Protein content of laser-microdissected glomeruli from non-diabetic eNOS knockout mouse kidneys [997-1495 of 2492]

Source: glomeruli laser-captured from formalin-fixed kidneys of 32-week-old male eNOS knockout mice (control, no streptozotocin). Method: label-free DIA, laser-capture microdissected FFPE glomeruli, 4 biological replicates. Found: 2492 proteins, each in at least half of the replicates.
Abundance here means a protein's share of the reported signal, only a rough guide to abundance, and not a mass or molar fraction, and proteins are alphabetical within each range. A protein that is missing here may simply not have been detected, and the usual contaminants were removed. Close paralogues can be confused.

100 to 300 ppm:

| gene | name |
| --- | --- |
| Abcg2 | Broad substrate specificity ATP-binding cassette transporter ABCG2 |
| Acadsb | Short/branched chain specific acyl-CoA dehydrogenase, mitochondrial |
| Acot9 | Acyl-coenzyme A thioesterase 9, mitochondrial |
| Adipoq | Adiponectin |
| Api5 | Apoptosis inhibitor 5 |
| Apoo | MICOS complex subunit Mic26 |
| Arcn1 | Coatomer subunit delta |
| Arhgef16 | Rho guanine nucleotide exchange factor 16 |
| Arl8b | ADP-ribosylation factor-like protein 8B |
| Arpin | Arpin |
| As3mt | Arsenite methyltransferase |
| Atp1b3 | Sodium/potassium-transporting ATPase subunit beta-3 |
| Atp5mk | ATP synthase F(0) complex subunit k, mitochondrial |
| Bdh1 | D-beta-hydroxybutyrate dehydrogenase, mitochondrial |
| Bgn | Biglycan |
| C4bpa | C4b-binding protein |
| Camk2d | Calcium/calmodulin-dependent protein kinase type II subunit delta |
| Capn1 | Calpain-1 catalytic subunit |
| Cavin1 | Caveolae-associated protein 1 |
| Cd81 | CD81 antigen |
| Clpp | ATP-dependent Clp protease proteolytic subunit, mitochondrial |
| Cmpk2 | UMP-CMP kinase 2, mitochondrial |
| Comt | Catechol O-methyltransferase |
| Copb1 | Coatomer subunit beta |
| Cpa4 | Carboxypeptidase A4 |
| Cpm | Carboxypeptidase M |
| Cpt1a | Carnitine O-palmitoyltransferase 1, liver isoform |
| Cspg4 | Chondroitin sulfate proteoglycan 4 |
| Cth | Cystathionine gamma-lyase |
| Ctnnb1 | Catenin beta-1 |
| Cycs | Cytochrome c, somatic |
| Dglucy | D-glutamate cyclase, mitochondrial |
| Dnaja2 | DnaJ homolog subfamily A member 2 |
| Dysf | Dysferlin |
| Ech1 | Delta(3,5)-Delta(2,4)-dienoyl-CoA isomerase, mitochondrial |
| Efnb1 | Ephrin-B1 |
| Eif3c | Eukaryotic translation initiation factor 3 subunit C |
| Eif4a2 | Eukaryotic initiation factor 4A-II |
| Eif4a3 | Eukaryotic initiation factor 4A-III |
| Elmo1 | Engulfment and cell motility protein 1 |
| Eml1 | Echinoderm microtubule-associated protein-like 1 |
| Epb41l5 | Band 4.1-like protein 5 |
| Esyt1 | Extended synaptotagmin-1 |
| Fbl | rRNA 2'-O-methyltransferase fibrillarin |
| Fbln1 | Fibulin-1 |
| G6pdx | Glucose-6-phosphate 1-dehydrogenase X |
| Gclm | Glutamate--cysteine ligase regulatory subunit |
| Get3 | ATPase GET3 |
| Gm2a | Ganglioside GM2 activator |
| Gpd2 | Glycerol-3-phosphate dehydrogenase, mitochondrial |
| Gucy1a1 | Guanylate cyclase soluble subunit alpha-1 |
| Hdac1 | Histone deacetylase 1 |
| Hmgcl | Hydroxymethylglutaryl-CoA lyase, mitochondrial |
| Hnrnph2 | Heterogeneous nuclear ribonucleoprotein H2 |
| Hp | Haptoglobin |
| Itpa | Inosine triphosphate pyrophosphatase |
| Khdrbs1 | KH domain-containing, RNA-binding, signal transduction-associated protein 1 |
| Lama3 | Laminin subunit alpha-3 |
| Lbr | Delta(14)-sterol reductase LBR |
| Lgals9 | Galectin-9 |
| Lsm8 | U6 snRNA-associated Sm-like protein LSm8 |
| Map2k1 | Dual specificity mitogen-activated protein kinase kinase 1 |
| Mat2a | S-adenosylmethionine synthase isoform type-2 |
| Matr3 | Matrin-3 |
| Mccc2 | Methylcrotonoyl-CoA carboxylase beta chain, mitochondrial |
| Mesd | LRP chaperone MESD |
| Mlec | Malectin |
| Mri1 | Methylthioribose-1-phosphate isomerase |
| Mtpn | Myotrophin |
| Mvp | Major vault protein |
| Nckap1 | Nck-associated protein 1 |
| Npepps | Puromycin-sensitive aminopeptidase |
| Nptn | Neuroplastin |
| Numa1 | Nuclear mitotic apparatus protein 1 |
| Oat | Ornithine aminotransferase, mitochondrial |
| Otub1 | Ubiquitin thioesterase OTUB1 |
| Oxsr1 | Serine/threonine-protein kinase OSR1 |
| Pakap | PALM2-AKAP2 fusion protein |
| Pawr | PRKC apoptosis WT1 regulator protein |
| Pdzk1 | Na(+)/H(+) exchange regulatory cofactor NHE-RF3 |
| Pfkl | ATP-dependent 6-phosphofructokinase, liver type |
| Pgam2 | Phosphoglycerate mutase 2 |
| Plscr1 | Phospholipid scramblase 1 |
| Preb | Guanine nucleotide-exchange factor SEC12 |
| Prkcsh | Glucosidase 2 subunit beta |
| Psmc4 | 26S proteasome regulatory subunit 6B |
| Psme2 | Proteasome activator complex subunit 2 |
| Ptgr2 | Prostaglandin reductase 2 |
| Ptpa | Serine/threonine-protein phosphatase 2A activator |
| Qki | KH domain-containing RNA-binding protein QKI |
| Rab18 | Ras-related protein Rab-18 |
| Rab2a | Ras-related protein Rab-2A |
| Rab5a | Ras-related protein Rab-5A |
| Rad23b | UV excision repair protein RAD23 homolog B |
| Rala | Ras-related protein Ral-A |
| Rbm3 | RNA-binding protein 3 |
| Rpn2 | Dolichyl-diphosphooligosaccharide--protein glycosyltransferase subunit 2 |
| Rps15 | Small ribosomal subunit protein uS19 |
| Rrbp1 | Ribosome-binding protein 1 |
| S100a9 | Protein S100-A9 |
| Sar1b | Small COPII coat GTPase SAR1B |
| Sdc4 | Syndecan-4 |
| Sf3b1 | Splicing factor 3B subunit 1 |
| Slc25a10 | Mitochondrial dicarboxylate carrier |
| Slc25a12 | Electrogenic aspartate/glutamate antiporter SLC25A12, mitochondrial |
| Slc5a2 | Sodium/glucose cotransporter 2 |
| Snrnp70 | U1 small nuclear ribonucleoprotein 70 kDa |
| Snx27 | Sorting nexin-27 |
| Stom | Stomatin |
| Suox | Sulfite oxidase, mitochondrial |
| Tars1 | Threonine--tRNA ligase 1, cytoplasmic |
| Tgfbi | Transforming growth factor-beta-induced protein ig-h3 |
| Tjp2 | Tight junction protein 2 |
| Tnc | Tenascin |
| Tra2b | Transformer-2 protein homolog beta |
| Txnrd1 | Thioredoxin reductase 1, cytoplasmic |
| U2af1 | Splicing factor U2AF 35 kDa subunit |
| Uchl1 | Ubiquitin carboxyl-terminal hydrolase isozyme L1 |
| Vamp3 | Vesicle-associated membrane protein 3 |
| Vasp | Vasodilator-stimulated phosphoprotein |
| Vwa8 | von Willebrand factor A domain-containing protein 8 |
| Wbp2 | WW domain-binding protein 2 |

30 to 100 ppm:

| gene name | protein |
| --- | --- |
| Aars1 | Alanine--tRNA ligase, cytoplasmic |
| Abat | 4-aminobutyrate aminotransferase, mitochondrial |
| Abcd3 | ATP-binding cassette sub-family D member 3 |
| Abracl | Costars family protein ABRACL |
| Acad11 | Acyl-CoA dehydrogenase family member 11 |
| Acad8 | Isobutyryl-CoA dehydrogenase, mitochondrial |
| Acly | ATP-citrate synthase |
| Acot7 | Cytosolic acyl coenzyme A thioester hydrolase |
| Acox3 | Peroxisomal acyl-coenzyme A oxidase 3 |
| Acsf2 | Medium-chain acyl-CoA ligase ACSF2, mitochondrial |
| Acsl1 | Long-chain-fatty-acid--CoA ligase 1 |
| Acyp1 | Acylphosphatase-1 |
| Adsl | Adenylosuccinate lyase |
| Afg3l2 | Mitochondrial inner membrane m-AAA protease component AFG3L2 |
| Agxt2 | Alanine--glyoxylate aminotransferase 2, mitochondrial |
| Ahcyl2 | Putative adenosylhomocysteinase 3 |
| Ahsa1 | Activator of 90 kDa heat shock protein ATPase homolog 1 |
| Ak4 | Adenylate kinase 4, mitochondrial |
| Akr1b7 | Aldo-keto reductase family 1 member B7 |
| Akr1b8 | Aldose reductase-related protein 2 |
| Aldh3a2 | Aldehyde dehydrogenase family 3 member A2 |
| Alyref | THO complex subunit 4 |
| Ank1 | Ankyrin-1 |
| Anp32b | Acidic leucine-rich nuclear phosphoprotein 32 family member B |
| Aox3 | Aldehyde oxidase 3 |
| Ap1g1 | AP-1 complex subunit gamma-1 |
| Apmap | Adipocyte plasma membrane-associated protein |
| Aprt | Adenine phosphoribosyltransferase |
| Arhgap24 | Rho GTPase-activating protein 24 |
| Arhgef18 | Rho guanine nucleotide exchange factor 18 |
| Arpc5l | Actin-related protein 2/3 complex subunit 5-like protein |
| Arrb1 | Beta-arrestin-1 |
| Aspdh | Aspartate dehydrogenase domain-containing protein |
| Atp6v1c1 | V-type proton ATPase subunit C 1 |
| Atp6v1d | V-type proton ATPase subunit D |
| Atp6v1g1 | V-type proton ATPase subunit G 1 |
| Atp6v1h | V-type proton ATPase subunit H |
| Bcap31 | B-cell receptor-associated protein 31 |
| Bckdha | 2-oxoisovalerate dehydrogenase subunit alpha, mitochondrial |
| Brk1 | Protein BRICK1 |
| Bub3 | Mitotic checkpoint protein BUB3 |
| C8g | Complement component C8 gamma chain |
| Cab39 | Calcium-binding protein 39 |
| Cacna2d1 | Voltage-dependent calcium channel subunit alpha-2/delta-1 |
| Calu | Calumenin |
| Caprin1 | Caprin-1 |
| Capza1 | F-actin-capping protein subunit alpha-1 |
| Carhsp1 | Calcium-regulated heat stable protein 1 |
| Cbr4 | 3-oxoacyl-[acyl-carrier-protein] reductase |
| Ccar2 | Cell cycle and apoptosis regulator protein 2 |
| Cd151 | CD151 antigen |
| Cdv3 | Protein CDV3 |
| Cfb | Complement factor B |
| Chd4 | Chromodomain-helicase-DNA-binding protein 4 |
| Chmp1b2 | Charged multivesicular body protein 1B2 |
| Cirbp | Cold-inducible RNA-binding protein |
| Ckap4 | Cytoskeleton-associated protein 4 |
| Cnn2 | Calponin-2 |
| Cnpy2 | Protein canopy homolog 2 |
| Coasy | Bifunctional coenzyme A synthase |
| Copg1 | Coatomer subunit gamma-1 |
| Copg2 | Coatomer subunit gamma-2 |
| Cops3 | COP9 signalosome complex subunit 3 |
| Coq9 | Ubiquinone biosynthesis protein COQ9, mitochondrial |
| Coro1a | Coronin-1A |
| Coro7 | Coronin-7 |
| Cpn2 | Carboxypeptidase N subunit 2 |
| Cpne1 | Copine-1 |
| Crb2 | Protein crumbs homolog 2 |
| Crkl | Crk-like protein |
| Crot | Peroxisomal carnitine O-octanoyltransferase |
| Cse1l | Exportin-2 |
| Ctbp1 | C-terminal-binding protein 1 |
| Ctsb | Cathepsin B |
| Ctsd | Cathepsin D |
| Cubn | Cubilin |
| Dad1 | Dolichyl-diphosphooligosaccharide--protein glycosyltransferase subunit DAD1 |
| Dao | D-amino-acid oxidase |
| Dcps | m7GpppX diphosphatase |
| Dctn1 | Dynactin subunit 1 |
| Ddb1 | DNA damage-binding protein 1 |
| Ddx21 | Nucleolar RNA helicase 2 |
| Ddx39b | Spliceosome RNA helicase Ddx39b |
| Ddx6 | Probable ATP-dependent RNA helicase DDX6 |
| Dhdh | Trans-1,2-dihydrobenzene-1,2-diol dehydrogenase |
| Dhfr | Dihydrofolate reductase |
| Dhx15 | ATP-dependent RNA helicase DHX15 |
| Dlg1 | Disks large homolog 1 |
| Dnajb11 | DnaJ homolog subfamily B member 11 |
| Dnm1l | Dynamin-1-like protein |
| Dock4 | Dedicator of cytokinesis protein 4 |
| Dpy30 | Protein dpy-30 homolog |
| Dpysl3 | Dihydropyrimidinase-related protein 3 |
| Dync1i2 | Cytoplasmic dynein 1 intermediate chain 2 |
| Dync1li1 | Cytoplasmic dynein 1 light intermediate chain 1 |
| Dynlrb1 | Dynein light chain roadblock-type 1 |
| Eci2 | Enoyl-CoA delta isomerase 2 |
| Ecm1 | Extracellular matrix protein 1 |
| Eif3b | Eukaryotic translation initiation factor 3 subunit B |
| Eif3d | Eukaryotic translation initiation factor 3 subunit D |
| Eif3e | Eukaryotic translation initiation factor 3 subunit E |
| Eif3k | Eukaryotic translation initiation factor 3 subunit K |
| Eif3l | Eukaryotic translation initiation factor 3 subunit L |
| Eif4e | Eukaryotic translation initiation factor 4E |
| Eif4g1 | Eukaryotic translation initiation factor 4 gamma 1 |
| Eif6 | Eukaryotic translation initiation factor 6 |
| Elob | Elongin-B |
| Eloc | Elongin-C |
| Eps15l1 | Epidermal growth factor receptor substrate 15-like 1 |
| Esam | Endothelial cell-selective adhesion molecule |
| Etf1 | Eukaryotic peptide chain release factor subunit 1 |
| Etfdh | Electron transfer flavoprotein-ubiquinone oxidoreductase, mitochondrial |
| F11r | Junctional adhesion molecule A |
| F2 | Prothrombin |
| Fabp1 | Fatty acid-binding protein, liver |
| Fahd2a | Oxaloacetate tautomerase Fahd2a, mitochondrial |
| FAM120A | Constitutive coactivator of PPAR-gamma-like protein 1 |
| Fam162a | Protein FAM162A |
| Fblim1 | Filamin-binding LIM protein 1 |
| Fbln5 | Fibulin-5 |
| Fdx1 | Adrenodoxin, mitochondrial |
| Fis1 | Mitochondrial fission 1 protein |
| Fkbp5 | Peptidyl-prolyl cis-trans isomerase FKBP5 |
| Flot2 | Flotillin-2 |
| Fmo1 | Flavin-containing monooxygenase 1 |
| Fscn1 | Fascin |
| Fxr1 | RNA-binding protein FXR1 |
| Fxr2 | RNA-binding protein FXR2 |
| G3bp1 | Ras GTPase-activating protein-binding protein 1 |
| Gba1 | Lysosomal acid glucosylceramidase |
| Gbe1 | 1,4-alpha-glucan-branching enzyme |
| Gda | Guanine deaminase |
| Ggt5 | Glutathione hydrolase 5 proenzyme |
| Git1 | ARF GTPase-activating protein GIT1 |
| Glod5 | Glyoxalase domain-containing protein 5 |
| Glrx3 | Glutaredoxin-3 |
| Gls | Glutaminase kidney isoform, mitochondrial |
| Glul | Glutamine synthetase |
| Gmds | GDP-mannose 4,6 dehydratase |
| Gmpr2 | GMP reductase 2 |
| Gna13 | Guanine nucleotide-binding protein subunit alpha-13 |
| Gnpda1 | Glucosamine-6-phosphate deaminase 1 |
| Gpd1l | Glycerol-3-phosphate dehydrogenase 1-like protein |
| Grb2 | Growth factor receptor-bound protein 2 |
| Gstm5 | Glutathione S-transferase Mu 5 |
| Gsto1 | Glutathione S-transferase omega-1 |
| Gstt3 | Glutathione S-transferase theta-3 |
| Hao2 | 2-Hydroxyacid oxidase 2 |
| Hibadh | 3-hydroxyisobutyrate dehydrogenase, mitochondrial |
| Hnrnpf | Heterogeneous nuclear ribonucleoprotein F |
| Hpcal1 | Hippocalcin-like protein 1 |
| Hprt1 | Hypoxanthine-guanine phosphoribosyltransferase |
| Hsd17b11 | Estradiol 17-beta-dehydrogenase 11 |
| Hsd17b12 | Very-long-chain 3-oxoacyl-CoA reductase |
| Hsd17b8 | (3R)-3-hydroxyacyl-CoA dehydrogenase |
| Huwe1 | E3 ubiquitin-protein ligase HUWE1 |
| Hykk | Hydroxylysine kinase |
| Iars1 | Isoleucine--tRNA ligase, cytoplasmic |
| Iars2 | Isoleucine--tRNA ligase, mitochondrial |
| Igfbp7 | Insulin-like growth factor-binding protein 7 |
| Ighg2b | Immunoglobulin heavy constant gamma 2B |
| Igkc | Immunoglobulin kappa constant |
| Ildr2 | Immunoglobulin-like domain-containing receptor 2 |
| Ilf2 | Interleukin enhancer-binding factor 2 |
| Impdh2 | Inosine-5'-monophosphate dehydrogenase 2 |
| Isoc1 | Isochorismatase domain-containing protein 1 |
| Isoc2a | Isochorismatase domain-containing protein 2A |
| Ist1 | IST1 homolog |
| Itga6 | Integrin alpha-6 |
| Itgav | Integrin alpha-V |
| Itih4 | Inter alpha-trypsin inhibitor, heavy chain 4 |
| Itm2b | Integral membrane protein 2B |
| Itpr1 | Inositol 1,4,5-trisphosphate-gated calcium channel ITPR1 |
| Kank2 | KN motif and ankyrin repeat domain-containing protein 2 |
| Lamp1 | Lysosome-associated membrane glycoprotein 1 |
| Lamtor1 | Ragulator complex protein LAMTOR1 |
| Letm1 | Mitochondrial proton/calcium exchanger protein |
| Lgalsl | Galectin-related protein |
| Limd1 | LIM domain-containing protein 1 |
| Lims2 | LIM and senescent cell antigen-like-containing domain protein 2 |
| Lman2 | Vesicular integral-membrane protein VIP36 |
| Lrpprc | Leucine-rich PPR motif-containing protein, mitochondrial |
| Lrrc59 | Leucine-rich repeat-containing protein 59 |
| Lsm3 | U6 snRNA-associated Sm-like protein LSm3 |
| Luc7l2 | Putative RNA-binding protein Luc7-like 2 |
| Ly6g6c | Lymphocyte antigen 6 complex locus protein G6c |
| Lyn | Tyrosine-protein kinase Lyn |
| Lypla2 | Acyl-protein thioesterase 2 |
| Lyplal1 | Lysophospholipase-like protein 1 |
| Map4 | Microtubule-associated protein 4 |
| Mapk1 | Mitogen-activated protein kinase 1 |
| Mat2b | Methionine adenosyltransferase 2 subunit beta |
| Mbnl1 | Muscleblind-like protein 1 |
| Mcam | Cell surface glycoprotein MUC18 |
| Mecr | Enoyl-[acyl-carrier-protein] reductase, mitochondrial |
| Mertk | Tyrosine-protein kinase Mer |
| Morc1 | MORC family CW-type zinc finger protein 1 |
| Mpc1 | Mitochondrial pyruvate carrier 1 |
| Mpc2 | Mitochondrial pyruvate carrier 2 |
| Mprip | Myosin phosphatase Rho-interacting protein |
| Mta2 | Metastasis-associated protein MTA2 |
| Mtnd1 | NADH-ubiquinone oxidoreductase chain 1 |
| Myef2 | Myelin expression factor 2 |
| Myg1 | MYG1 exonuclease |
| Myo18a | Unconventional myosin-XVIIIa |
| Naalad2 | N-acetylated-alpha-linked acidic dipeptidase 2 |
| Nagk | N-acetyl-D-glucosamine kinase |
| Nat8f1 | N-acetyltransferase 8F1 |
| Ncln | BOS complex subunit NCLN |
| Ndufa10 | NADH dehydrogenase [ubiquinone] 1 alpha subcomplex subunit 10, mitochondrial |
| Ndufa5 | NADH dehydrogenase [ubiquinone] 1 alpha subcomplex subunit 5 |
| Ndufa7 | NADH dehydrogenase [ubiquinone] 1 alpha subcomplex subunit 7 |
| Ndufb11 | NADH dehydrogenase [ubiquinone] 1 beta subcomplex subunit 11, mitochondrial |
| Ndufb5 | NADH dehydrogenase [ubiquinone] 1 beta subcomplex subunit 5, mitochondrial |
| Ndufb6 | NADH dehydrogenase [ubiquinone] 1 beta subcomplex subunit 6 |
| Ndufb8 | NADH dehydrogenase [ubiquinone] 1 beta subcomplex subunit 8, mitochondrial |
| Ndufc2 | NADH dehydrogenase [ubiquinone] 1 subunit C2 |
| Ndufs4 | NADH dehydrogenase [ubiquinone] iron-sulfur protein 4, mitochondrial |
| Ndufs7 | NADH dehydrogenase [ubiquinone] iron-sulfur protein 7, mitochondrial |
| Nfs1 | Cysteine desulfurase |
| Ngp | Neutrophilic granule protein |
| Nit1 | Deaminated glutathione amidase |
| Npepl1 | Probable aminopeptidase NPEPL1 |
| Npr3 | Atrial natriuretic peptide receptor 3 |
| Nrp1 | Neuropilin-1 |
| Nudt21 | Cleavage and polyadenylation specificity factor subunit 5 |
| Ola1 | Obg-like ATPase 1 |
| Oplah | 5-oxoprolinase |
| P01654 | Ig kappa chain V-III region PC 2880/PC 1229 |
| P01864 | Ig gamma-2A chain C region secreted form |
| P03987 | Ig gamma-3 chain C region |
| Pabpn1 | Polyadenylate-binding protein 2 |
| Pafah1b1 | Platelet-activating factor acetylhydrolase IB subunit beta |
| Paics | Bifunctional phosphoribosylaminoimidazole carboxylase/phosphoribosylaminoimidazole succinocarboxamide synthetase |
| Pak1 | Serine/threonine-protein kinase PAK 1 |
| Pak2 | Serine/threonine-protein kinase PAK 2 |
| Pals1 | Protein PALS1 |
| Papln | Papilin |
| Pard6b | Partitioning defective 6 homolog beta |
| Pck2 | Phosphoenolpyruvate carboxykinase [GTP], mitochondrial |
| Pcmt1 | Protein-L-isoaspartate(D-aspartate) O-methyltransferase |
| Pdia4 | Protein disulfide-isomerase A4 |
| Pdxk | Pyridoxal kinase |
| Pecam1 | Platelet endothelial cell adhesion molecule |
| Pfas | Phosphoribosylformylglycinamidine synthase |
| Pfdn1 | Prefoldin subunit 1 |
| Pfdn2 | Prefoldin subunit 2 |
| Pgp | Glycerol-3-phosphate phosphatase |
| Phgdh | D-3-phosphoglycerate dehydrogenase |
| Phpt1 | 14 kDa phosphohistidine phosphatase |
| Pmm2 | Phosphomannomutase 2 |
| Ppa1 | Inorganic pyrophosphatase |
| Ppid | Peptidyl-prolyl cis-trans isomerase D |
| Ppp1cb | Serine/threonine-protein phosphatase PP1-beta catalytic subunit |
| Ppp1cc | Serine/threonine-protein phosphatase PP1-gamma catalytic subunit |
| Ppp3ca | Protein phosphatase 3 catalytic subunit alpha |
| Prelp | Prolargin |
| Prmt1 | Protein arginine N-methyltransferase 1 |
| Prpf19 | Pre-mRNA-processing factor 19 |
| Psmb10 | Proteasome subunit beta type-10 |
| Psmb3 | Proteasome subunit beta type-3 |
| Psmb5 | Proteasome subunit beta type-5 |
| Psmc2 | 26S proteasome regulatory subunit 7 |
| Psmc5 | 26S proteasome regulatory subunit 8 |
| Psmc6 | 26S proteasome regulatory subunit 10B |
| Psmd11 | 26S proteasome non-ATPase regulatory subunit 11 |
| Psmd14 | 26S proteasome non-ATPase regulatory subunit 14 |
| Psmd2 | 26S proteasome non-ATPase regulatory subunit 2 |
| Psmd5 | 26S proteasome non-ATPase regulatory subunit 5 |
| Psmd7 | 26S proteasome non-ATPase regulatory subunit 7 |
| Psmd8 | 26S proteasome non-ATPase regulatory subunit 8 |
| Psmd9 | 26S proteasome non-ATPase regulatory subunit 9 |
| Pth1r | Parathyroid hormone/parathyroid hormone-related peptide receptor |
| Ptpn11 | Tyrosine-protein phosphatase non-receptor type 11 |
| Purb | Transcriptional regulator protein Pur-beta |
| Rab3b | Ras-related protein Rab-3B |
| Rabif | Guanine nucleotide exchange factor MSS4 |
| Rars1 | Arginine--tRNA ligase, cytoplasmic |
| Rbbp4 | Histone-binding protein RBBP4 |
| Rbbp9 | Serine hydrolase RBBP9 |
| Rbm8a | RNA-binding protein 8A |
| Rbp1 | Retinol-binding protein 1 |
| Rbp4 | Retinol-binding protein 4 |
| Rbpms | RNA-binding protein with multiple splicing |
| Rcc2 | Protein RCC2 |
| Rhoc | Rho-related GTP-binding protein RhoC |
| Rhog | Rho-related GTP-binding protein RhoG |
| Rnpep | Aminopeptidase B |
| Robo2 | Roundabout homolog 2 |
| Rock2 | Rho-associated protein kinase 2 |
| Rpl10 | Large ribosomal subunit protein uL16 |
| Rpl17 | Large ribosomal subunit protein uL22 |
| Rpl36a | Large ribosomal subunit protein eL42 |
| Rps17 | Small ribosomal subunit protein eS17 |
| Rps29 | Small ribosomal subunit protein uS14 |
| Rps6ka3 | Ribosomal protein S6 kinase alpha-3 |
| Ruvbl2 | RuvB-like 2 |
| S100a13 | Protein S100-A13 |
| Sacm1l | Phosphatidylinositol-3-phosphatase SAC1 |
| Sap18 | Histone deacetylase complex subunit SAP18 |
| Sbds | Ribosome maturation protein SBDS |
| Scin | Scinderin |
| Scrn2 | Secernin-2 |
| Sec11a | Signal peptidase complex catalytic subunit SEC11A |
| Sec22b | Vesicle-trafficking protein SEC22b |
| Sec31a | Protein transport protein Sec31A |
| Sec61a1 | Protein transport protein Sec61 subunit alpha isoform 1 |
| Sec61b | Protein transport protein Sec61 subunit beta |
| Sema3g | Semaphorin-3G |
| Septin8 | Septin-8 |
| Septin9 | Septin-9 |
| Serpinb1a | Leukocyte elastase inhibitor A |
| Serpinf2 | Alpha-2-antiplasmin |
| Sf3a1 | Splicing factor 3A subunit 1 |
| Sf3b2 | Splicing factor 3B subunit 2 |
| Sf3b3 | Splicing factor 3B subunit 3 |
| Sfn | 14-3-3 protein sigma |
| Sh2d4a | SH2 domain-containing protein 4A |
| Sh3bgrl2 | SH3 domain-binding glutamic acid-rich-like protein 2 |
| Sh3gl1 | Endophilin-A2 |
| Slc12a2 | Solute carrier family 12 member 2 |
| Slc22a1 | Solute carrier family 22 member 1 |
| Slc25a1 | Tricarboxylate transport protein, mitochondrial |
| Slc29a1 | Equilibrative nucleoside transporter 1 |
| Slco2a1 | Solute carrier organic anion transporter family member 2A1 |
| Slk | STE20-like serine/threonine-protein kinase |
| Snap23 | Synaptosomal-associated protein 23 |
| Snrpa | U1 small nuclear ribonucleoprotein A |
| Snrpd1 | Small nuclear ribonucleoprotein Sm D1 |
| Snu13 | NHP2-like protein 1 |
| Snx12 | Sorting nexin-12 |
| Spag9 | C-Jun-amino-terminal kinase-interacting protein 4 |
| Spta1 | Spectrin alpha chain, erythrocytic 1 |
| Sqor | Sulfide:quinone oxidoreductase, mitochondrial |
| Src | Proto-oncogene tyrosine-protein kinase Src |
| Srpra | Signal recognition particle receptor subunit alpha |
| Ssb | Lupus La protein homolog |
| Stat1 | Signal transducer and activator of transcription 1 |
| Stt3a | Dolichyl-diphosphooligosaccharide--protein glycosyltransferase subunit STT3A |
| Stx12 | Syntaxin-12 |
| Stx7 | Syntaxin-7 |
| Stxbp1 | Syntaxin-binding protein 1 |
| Tbca | Tubulin-specific chaperone A |
| Tcea1 | Transcription elongation factor A protein 1 |
| Tecr | Very-long-chain enoyl-CoA reductase |
| Tial1 | Nucleolysin TIAR |
| Timm13 | Mitochondrial import inner membrane translocase subunit Tim13 |
| Timm8a1 | Mitochondrial import inner membrane translocase subunit Tim8 A |
| Tm9sf4 | Transmembrane 9 superfamily member 4 |
| Tmed10 | Transmembrane emp24 domain-containing protein 10 |
| Tmem205 | Transmembrane protein 205 |
| Tmem43 | Transmembrane protein 43 |
| Tnks1bp1 | 182 kDa tankyrase-1-binding protein |
| Tnpo1 | Transportin-1 |
| Top2b | DNA topoisomerase 2-beta |
| Tpd52l2 | Tumor protein D54 |
| Tsg101 | Tumor susceptibility gene 101 protein |
| Tsn | Translin |
| Tspan8 | Tetraspanin-8 |
| Tst | Thiosulfate sulfurtransferase |
| Twf1 | Twinfilin-1 |
| Txndc12 | Thioredoxin domain-containing protein 12 |
| Txnl1 | Thioredoxin-like protein 1 |
| U2af2 | Splicing factor U2AF 65 kDa subunit |
| U2surp | U2 snRNP-associated SURP motif-containing protein |
| Ube2i | SUMO-conjugating enzyme UBC9 |
| Ube2m | NEDD8-conjugating enzyme Ubc12 |
| Ubtf | Nucleolar transcription factor 1 |
| Uggt1 | UDP-glucose:glycoprotein glucosyltransferase 1 |
| Upf1 | Regulator of nonsense transcripts 1 |
| Uso1 | General vesicular transport factor p115 |
| Usp14 | Ubiquitin carboxyl-terminal hydrolase 14 |
| Vamp8 | Vesicle-associated membrane protein 8 |
| Vps29 | Vacuolar protein sorting-associated protein 29 |
| Vps36 | Vacuolar protein-sorting-associated protein 36 |
| Xpnpep1 | Xaa-Pro aminopeptidase 1 |
| Ybx1/Ybx3 | Y-box-binding protein 1 |